**Staphylococcus aureus gpmA 2,3-bisphosphoglycerate-dependent phosphoglycerate mutase [Q2FVK8]**

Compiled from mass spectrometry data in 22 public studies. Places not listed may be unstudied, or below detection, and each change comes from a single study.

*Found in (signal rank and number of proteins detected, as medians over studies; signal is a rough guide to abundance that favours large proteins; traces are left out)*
* cultured cells: no. 290 of 1400 (19 studies, middle half 73 to 350)

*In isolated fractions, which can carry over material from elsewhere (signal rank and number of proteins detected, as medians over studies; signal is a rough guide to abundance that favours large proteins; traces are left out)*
* cultured cells, culture medium: no. 220 of 950 (2 studies, 83 to 350)

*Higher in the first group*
* Staphylococcus aureus NCTC 8325 cells grown in B medium; sorafenib-resistant isolate (1st) vs wild type: 1.7x (n=4)
* Staphylococcus aureus NCTC 8325 cells grown in B medium; sorafenib-resistant isolate (2nd) vs wild type: 1.7x (n=4)
* Staphylococcus aureus NCTC 8325 cells grown in B medium; sorafenib-resistant isolate (3rd) vs wild type: 1.9x (n=4)
* ciprofloxacin-resistant Staphylococcus aureus (strain NCTC 8325 background); A549 cell infection environment vs TSB medium: 8.3x (n=3)
* ciprofloxacin-sensitive Staphylococcus aureus (strain NCTC 8325 background); A549 cell infection environment vs TSB medium: 4x (n=3)
* Staphylococcus aureus USA300 JE2 strains grown in Mueller-Hinton broth; monensin-resistant mutant 1 vs susceptible parent strain: 1.4x (n=2)
* Staphylococcus aureus USA300 JE2 strains grown in Mueller-Hinton broth; monensin-resistant mutant 2 vs susceptible parent strain: 1.5x (n=2)
* Staphylococcus aureus USA300 JE2 strains grown in Mueller-Hinton broth; monensin-resistant mutant 3 vs susceptible parent strain: 2.1x (n=2)
* Staphylococcus aureus USA300 JE2 strains grown in Mueller-Hinton broth; monensin-resistant mutant 4 vs susceptible parent strain: 2x (n=2)
* cells of Staphylococcus aureus USA300 LAC grown in TSB; 6 h vs 3 h of growth: 2x (n=4)
* cells of Staphylococcus aureus USA300 LAC grown in TSB; 16 h vs 3 h of growth: 2.4x (n=4)
* secreted proteins from Staphylococcus aureus USA300 LAC cultures grown in TSB; 6 h vs 3 h of growth: 2.4x (n=4)
* secreted proteins from Staphylococcus aureus USA300 LAC cultures grown in TSB; 16 h vs 3 h of growth: 7.6x (n=4)

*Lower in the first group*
* secreted proteins (TCA-precipitated culture supernatant) of Staphylococcus aureus USA300 LAC grown in TSB for 5 h; xdrA mutant vs wild type, mid-exponential phase (5 h): 2.7x (n=3)
* S. aureus Newman cultured in TSB; crizotinib (0.5x MIC, 2 h) vs untreated: 2.3x (n=3)
* ciprofloxacin-resistant Staphylococcus aureus (strain NCTC 8325 background) vs ciprofloxacin-sensitive Staphylococcus aureus (strain NCTC 8325 background); ciprofloxacin-resistant vs ciprofloxacin-sensitive strain, both in TSB medium: 3x (n=3)
* Staphylococcus aureus NCTC 8325 bacteria adhered to 3D-printed Ti-6Al-4V ELI surfaces for 8 h; TiO2 nanotube surface vs plain 3D-printed titanium surface: 1.6x (n=3)